JEQ12_009781, Elongation factor 1-beta, Ovis aries [A0A6P7DWW1]

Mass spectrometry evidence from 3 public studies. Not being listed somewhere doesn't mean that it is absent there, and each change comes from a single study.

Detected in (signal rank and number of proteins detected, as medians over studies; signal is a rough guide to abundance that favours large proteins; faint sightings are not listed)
  lymphatic muscle cells [#270 of 770 (1 study)]
  liver [#680 of 4800 (1 study)]

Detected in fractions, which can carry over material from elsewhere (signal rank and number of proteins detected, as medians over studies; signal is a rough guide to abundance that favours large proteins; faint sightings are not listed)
  amniotic epithelial cells, culture medium [#430 of 2400 (1 study)]